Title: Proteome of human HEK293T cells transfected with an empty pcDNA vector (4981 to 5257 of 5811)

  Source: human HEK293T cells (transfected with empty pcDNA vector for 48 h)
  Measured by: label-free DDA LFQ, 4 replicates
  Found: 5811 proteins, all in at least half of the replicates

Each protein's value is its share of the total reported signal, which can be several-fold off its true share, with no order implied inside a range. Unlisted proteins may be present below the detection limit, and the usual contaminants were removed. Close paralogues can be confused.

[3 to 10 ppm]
  ABHD17B (Alpha/beta hydrolase domain-containing protein 17B)
  ABRAXAS1 (BRCA1-A complex subunit Abraxas 1)
  AGO2 (Protein argonaute-2)
  AGPAT3 (1-acyl-sn-glycerol-3-phosphate acyltransferase gamma)
  AIG1 (Androgen-induced gene 1 protein)
  ALDH16A1 (Aldehyde dehydrogenase family 16 member A1)
  ALG10B/ALG10 (Dol-P-Glc:Glc(2)Man(9)GlcNAc(2)-PP-Dol alpha-1,2-glucosyltransferase)
  ALG3 (Dol-P-Man:Man(5)GlcNAc(2)-PP-Dol alpha-1,3-mannosyltransferase)
  ANKRD46 (Ankyrin repeat domain-containing protein 46)
  ANKRD54 (Ankyrin repeat domain-containing protein 54)
  ANTXR1 (Anthrax toxin receptor 1)
  AP3M2 (AP-3 complex subunit mu-2)
  APBB1 (Amyloid beta precursor protein binding family B member 1)
  ARAP1 (Arf-GAP with Rho-GAP domain, ANK repeat and PH domain-containing protein 1)
  ARHGEF7 (Rho guanine nucleotide exchange factor 7)
  ARL6IP6 (ADP-ribosylation factor-like protein 6-interacting protein 6)
  ARPP19 (cAMP-regulated phosphoprotein 19)
  ARRB1 (Beta-arrestin-1)
  ARV1 (Protein ARV1)
  ATP7B (Copper-transporting ATPase 2)
  AVEN (Cell death regulator Aven)
  B4GALT1 (Beta-1,4-galactosyltransferase 1)
  BARD1 (BRCA1-associated RING domain protein 1)
  BCL7B (B-cell CLL/lymphoma 7 protein family member B)
  BRPF3 (Bromodomain and PHD finger-containing protein 3)
  C1orf198 (Uncharacterized protein C1orf198)
  C6orf47 (Uncharacterized protein C6orf47)
  C6orf89 (Bombesin receptor-activated protein C6orf89)
  CAMSAP2 (Calmodulin-regulated spectrin-associated protein 2)
  CASS4 (Cas scaffolding protein family member 4)
  CCDC88A (Girdin)
  CCDC90B (Coiled-coil domain-containing protein 90B, mitochondrial)
  CCNY (Cyclin-Y)
  CD58 (Lymphocyte function-associated antigen 3)
  CDC42EP4 (Cdc42 effector protein 4)
  CDK16/CDK17/CDK18 (Cyclin-dependent kinase 16)
  CDK5RAP2 (CDK5 regulatory subunit-associated protein 2)
  CEBPG (CCAAT/enhancer-binding protein gamma)
  CENPI (Centromere protein I)
  CENPQ (Centromere protein Q)
  CENPT (Centromere protein T)
  CEP97 (Centrosomal protein of 97 kDa)
  CERT1 (Ceramide transfer protein)
  CFAP36 (Cilia- and flagella-associated protein 36)
  CHMP1B (Charged multivesicular body protein 1b)
  CHPF2 (Chondroitin sulfate glucuronyltransferase)
  CHST14 (Carbohydrate sulfotransferase 14)
  CLDND1 (Claudin domain-containing protein 1)
  CNOT7 (CCR4-NOT transcription complex subunit 7)
  COMMD1 (COMM domain-containing protein 1)
  COMMD10 (COMM domain-containing protein 10)
  COMMD5 (COMM domain-containing protein 5)
  COPRS (Coordinator of PRMT5 and differentiation stimulator)
  COX18 (Cytochrome c oxidase assembly protein COX18, mitochondrial)
  CTSV (Cathepsin L2)
  CWF19L2 (CWF19-like protein 2)
  CXorf38 (Uncharacterized protein CXorf38)
  DAPK3 (Death-associated protein kinase 3)
  DCAF8 (DDB1- and CUL4-associated factor 8)
  DCBLD2 (Discoidin, CUB and LCCL domain-containing protein 2)
  DGKE (Diacylglycerol kinase epsilon)
  DGLUCY (D-glutamate cyclase, mitochondrial)
  DHPS (Deoxyhypusine synthase)
  DHRS13 (Dehydrogenase/reductase SDR family member 13)
  DHRS2 (Dehydrogenase/reductase SDR family member 2, mitochondrial)
  DIAPH3 (Protein diaphanous homolog 3)
  DLX5/DLX2 (Homeobox protein DLX-5)
  DSN1 (Kinetochore-associated protein DSN1 homolog)
  DTL (Denticleless protein homolog)
  EBAG9 (Receptor-binding cancer antigen expressed on SiSo cells)
  EMC6 (ER membrane protein complex subunit 6)
  EMILIN2 (EMILIN-2)
  ENO2 (Gamma-enolase)
  ENTR1 (Endosome-associated-trafficking regulator 1)
  EP300 (Histone acetyltransferase p300)
  EPHA2 (Ephrin type-A receptor 2)
  ERAP1 (Endoplasmic reticulum aminopeptidase 1)
  ESCO1 (N-acetyltransferase ESCO1)
  EXOG (Nuclease EXOG, mitochondrial)
  FAM107B (Protein FAM107B)
  FARS2 (Phenylalanine--tRNA ligase, mitochondrial)
  FBLN1 (Fibulin-1)
  FBXL20 (F-box/LRR-repeat protein 20)
  FBXO3 (F-box only protein 3)
  FEM1B (Protein fem-1 homolog B)
  FER (Tyrosine-protein kinase Fer)
  FHIP2A (FHF complex subunit HOOK interacting protein 2A)
  FITM2 (Acyl-coenzyme A diphosphatase FITM2)
  FLRT3 (Leucine-rich repeat transmembrane protein FLRT3)
  FNBP1L (Formin-binding protein 1-like)
  GAP43 (Neuromodulin)
  GATA4 (Transcription factor GATA-4)
  GCC1 (GRIP and coiled-coil domain-containing protein 1)
  GLB1L2 (Beta-galactosidase-1-like protein 2)
  GNG5 (Guanine nucleotide-binding protein G(I)/G(S)/G(O) subunit gamma-5)
  GORAB (RAB6-interacting golgin)
  GPAT3 (Glycerol-3-phosphate acyltransferase 3)
  GPAT4 (Glycerol-3-phosphate acyltransferase 4)
  GPATCH1 (G patch domain-containing protein 1)
  GPC6 (Glypican-6)
  GPRASP2 (G-protein coupled receptor-associated sorting protein 2)
  GPRC5B (G-protein coupled receptor family C group 5 member B)
  GSE1 (Genetic suppressor element 1)
  GSTZ1 (Maleylacetoacetate isomerase)
  GTF2A1 (Transcription initiation factor IIA subunit 1)
  GULP1 (PTB domain-containing engulfment adapter protein 1)
  HABP2 (Factor VII-activating protease)
  HAUS5 (HAUS augmin-like complex subunit 5)
  HAUS7 (HAUS augmin-like complex subunit 7)
  HAUS8 (HAUS augmin-like complex subunit 8)
  HEATR5B (HEAT repeat-containing protein 5B)
  HECTD3 (E3 ubiquitin-protein ligase HECTD3)
  HOXA10 (Homeobox protein Hox-A10)
  HYCC1 (Hyccin)
  IL17RA (Interleukin-17 receptor A)
  ING4 (Inhibitor of growth protein 4)
  INO80C (INO80 complex subunit C)
  IRF2BPL (Probable E3 ubiquitin-protein ligase IRF2BPL)
  ITM2B (Integral membrane protein 2B)
  ITPK1 (Inositol-tetrakisphosphate 1-kinase)
  KEAP1 (Kelch-like ECH-associated protein 1)
  KIF7 (Kinesin-like protein KIF7)
  KLF16 (Krueppel-like factor 16)
  KNSTRN (Small kinetochore-associated protein)
  KXD1 (KxDL motif-containing protein 1)
  LCOR (Ligand-dependent corepressor)
  LIN9 (Protein lin-9 homolog)
  LRCH3 (DISP complex protein LRCH3)
  LRCH4 (Leucine-rich repeat and calponin homology domain-containing protein 4)
  LRIF1 (Ligand-dependent nuclear receptor-interacting factor 1)
  LRRC8E (Volume-regulated anion channel subunit LRRC8E)
  LYSMD3 (LysM and putative peptidoglycan-binding domain-containing protein 3)
  MAGI1 (Membrane-associated guanylate kinase, WW and PDZ domain-containing protein 1)
  MAP1A (Microtubule-associated protein 1A)
  MAP2K7 (Dual specificity mitogen-activated protein kinase kinase 7)
  MCRIP1 (Mapk-regulated corepressor-interacting protein 1)
  MDK (Midkine)
  MEA1 (Male-enhanced antigen 1)
  METTL14 (N(6)-adenosine-methyltransferase non-catalytic subunit METTL14)
  METTL9 (Protein-L-histidine N-pros-methyltransferase)
  MFSD4B (Sodium-dependent glucose transporter 1)
  MIGA1 (Mitoguardin 1)
  MMACHC (Cyanocobalamin reductase / alkylcobalamin dealkylase)
  MOCS1 (Molybdenum cofactor biosynthesis protein 1)
  MOCS3 (Adenylyltransferase and sulfurtransferase MOCS3)
  MTFR2 (Mitochondrial fission regulator 2)
  MTHFR (Methylenetetrahydrofolate reductase (NADPH))
  MVB12A (Multivesicular body subunit 12A)
  MYLK (Myosin light chain kinase, smooth muscle)
  NAA30 (N-alpha-acetyltransferase 30)
  NF1 (Neurofibromin)
  NFX1 (Transcriptional repressor NF-X1)
  NKAPD1 (Uncharacterized protein NKAPD1)
  NMNAT1 (Nicotinamide/nicotinic acid mononucleotide adenylyltransferase 1)
  NOCT (Nocturnin)
  NRCAM (Neuronal cell adhesion molecule)
  NUDT10/NUDT11 (Diphosphoinositol polyphosphate phosphohydrolase 3-alpha)
  OFD1 (Centriole and centriolar satellite protein OFD1)
  OXNAD1 (Oxidoreductase NAD-binding domain-containing protein 1)
  OXR1 (Oxidation resistance protein 1)
  PARG (Poly(ADP-ribose) glycohydrolase)
  PATZ1 (POZ-, AT hook-, and zinc finger-containing protein 1)
  PBX2 (Pre-B-cell leukemia transcription factor 2)
  PDCL (Phosducin-like protein)
  PDE3B (cGMP-inhibited 3',5'-cyclic phosphodiesterase 3B)
  PDP2 ([Pyruvate dehydrogenase [acetyl-transferring]]-phosphatase 2, mitochondrial)
  PDPK1/PDPK2P (3-phosphoinositide-dependent protein kinase 1)
  PDSS1 (All trans-polyprenyl-diphosphate synthase PDSS1)
  PEX13 (Peroxisomal membrane protein PEX13)
  PHYH (Phytanoyl-CoA dioxygenase, peroxisomal)
  PIBF1 (Progesterone-induced-blocking factor 1)
  PIGH (Phosphatidylinositol N-acetylglucosaminyltransferase subunit H)
  PLAT (Tissue-type plasminogen activator)
  PLIN2 (Perilipin-2)
  POLE2 (DNA polymerase epsilon subunit 2)
  POLE4 (DNA polymerase epsilon subunit 4)
  POLR3F (DNA-directed RNA polymerase III subunit RPC6)
  POU3F2/POU3F1/POU3F3 (POU domain, class 3, transcription factor 2)
  PPP1R11 (E3 ubiquitin-protein ligase PPP1R11)
  PRKAA1 (5'-AMP-activated protein kinase catalytic subunit alpha-1)
  PRKD2 (Serine/threonine-protein kinase D2)
  PRPF18 (Pre-mRNA-splicing factor 18)
  PRPF39 (Pre-mRNA-processing factor 39)
  PTP4A1 (Protein tyrosine phosphatase type IVA 1)
  PTPRG (Receptor-type tyrosine-protein phosphatase gamma)
  RAB11FIP2 (Rab11 family-interacting protein 2)
  RAB11FIP5 (Rab11 family-interacting protein 5)
  RABIF (Guanine nucleotide exchange factor MSS4)
  RAD51AP1 (RAD51-associated protein 1)
  RAD54L2 (Helicase ARIP4)
  RANGRF (Ran guanine nucleotide release factor)
  RB1CC1 (RB1-inducible coiled-coil protein 1)
  RBPMS2 (RNA-binding protein with multiple splicing 2)
  RCHY1 (RING finger and CHY zinc finger domain-containing protein 1)
  RCOR3 (REST corepressor 3)
  RELL1 (RELT-like protein 1)
  RFX5 (DNA-binding protein RFX5)
  RIMOC1 (RAB7A-interacting MON1-CCZ1 complex subunit 1)
  RNF14 (E3 ubiquitin-protein ligase RNF14)
  RNF25 (E3 ubiquitin-protein ligase RNF25)
  RPAP1 (RNA polymerase II-associated protein 1)
  RPL22L1 (Ribosomal protein eL22-like)
  RSAD1 (Radical S-adenosyl methionine domain-containing protein 1, mitochondrial)
  SARM1 (NAD(+) hydrolase SARM1)
  SCRN2 (Secernin-2)
  SCRN3 (Secernin-3)
  SEC22A (Vesicle-trafficking protein SEC22a)
  SETD7 (Histone-lysine N-methyltransferase SETD7)
  SFT2D2 (Vesicle transport protein SFT2B)
  SINHCAF (SIN3-HDAC complex-associated factor)
  SKI (Ski oncogene)
  SLC19A2 (Thiamine transporter 1)
  SLC23A2 (Solute carrier family 23 member 2)
  SLC25A25 (Mitochondrial adenyl nucleotide antiporter SLC25A25)
  SLC25A36 (Solute carrier family 25 member 36)
  SLC30A6 (Zinc transporter 6)
  SLC35A2 (UDP-galactose translocator)
  SLC39A1 (Zinc transporter ZIP1)
  SMG8 (Nonsense-mediated mRNA decay factor SMG8)
  SMG9 (Nonsense-mediated mRNA decay factor SMG9)
  SNF8 (Vacuolar-sorting protein SNF8)
  SNUPN (Snurportin-1)
  SP2 (Transcription factor Sp2)
  SPINDOC (Spindlin interactor and repressor of chromatin-binding protein)
  SRA1 (Steroid receptor RNA activator 1)
  SRGAP3 (SLIT-ROBO Rho GTPase-activating protein 3)
  STAM2 (Signal transducing adapter molecule 2)
  STK39 (STE20/SPS1-related proline-alanine-rich protein kinase)
  STX16 (Syntaxin-16)
  SUV39H1 (Histone-lysine N-methyltransferase SUV39H1)
  SUV39H2 (Histone-lysine N-methyltransferase SUV39H2)
  SYNGR1 (Synaptogyrin-1)
  TBPL1 (TATA box-binding protein-like 1)
  TEAD1/TEAD4/TEAD3/… (Transcriptional enhancer factor TEF-1)
  TERF1 (Telomeric repeat-binding factor 1)
  TGFBR1 (TGF-beta receptor type-1)
  TIPIN (TIMELESS-interacting protein)
  TMBIM6 (Bax inhibitor 1)
  TMEM120A (Transmembrane protein 120A)
  TMEM128 (Transmembrane protein 128)
  TMEM147 (BOS complex subunit TMEM147)
  TMEM181 (Transmembrane protein 181)
  TMEM245 (Transmembrane protein 245)
  TMPPE (Transmembrane protein with metallophosphoesterase domain)
  TMSB15B/TMSB15A (Thymosin beta-15B)
  TNFAIP8 (Tumor necrosis factor alpha-induced protein 8)
  TNFRSF10B (Tumor necrosis factor receptor superfamily member 10B)
  TONSL (Tonsoku-like protein)
  TRAPPC1 (Trafficking protein particle complex subunit 1)
  TRIP10 (Cdc42-interacting protein 4)
  TRMT11 (tRNA (guanine(10)-N(2))-methyltransferase TRMT11)
  TSEN34 (tRNA-splicing endonuclease subunit Sen34)
  TTC3 (E3 ubiquitin-protein ligase TTC3)
  TTC33 (Tetratricopeptide repeat protein 33)
  TUBB3 (Tubulin beta-3 chain)
  UBE2E2 (Ubiquitin-conjugating enzyme E2 E2)
  UBE2R2 (Ubiquitin-conjugating enzyme E2 R2)
  UNC13B (Protein unc-13 homolog B)
  USP22 (Ubiquitin carboxyl-terminal hydrolase 22)
  UXS1 (UDP-glucuronic acid decarboxylase 1)
  VPS37B (Vacuolar protein sorting-associated protein 37B)
  VPS39 (Vam6/Vps39-like protein)
  VPS51 (Vacuolar protein sorting-associated protein 51 homolog)
  WDCP (WD repeat and coiled-coil-containing protein)
  WDR59 (GATOR2 complex protein WDR59)
  XPO6 (Exportin-6)
  YOD1 (Ubiquitin thioesterase OTU1)
  YY1AP1/GON4L (YY1-associated protein 1)
  ZBTB40 (Zinc finger and BTB domain-containing protein 40)
  ZBTB7A (Zinc finger and BTB domain-containing protein 7A)
  ZDHHC3 (Palmitoyltransferase ZDHHC3)
  ZFX/ZFY (Zinc finger X-chromosomal protein)
  ZNF143 (Zinc finger protein 143)
  ZNF48 (Zinc finger protein 48)
  ZNF516 (Zinc finger protein 516)
  ZNF668 (Zinc finger protein 668)
  ZZEF1 (Zinc finger ZZ-type and EF-hand domain-containing protein 1)